TG 14:1_16:0_18:2

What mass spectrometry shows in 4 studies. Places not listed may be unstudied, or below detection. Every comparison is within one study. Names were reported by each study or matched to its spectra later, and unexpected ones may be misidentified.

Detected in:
- blood plasma (Homo sapiens); 2 studies
- pancreatic tumor cancer cells (Mus musculus); 1 study

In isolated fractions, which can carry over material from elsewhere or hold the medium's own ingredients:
- blood plasma, lipoprotein fractions (Mus musculus); 1 study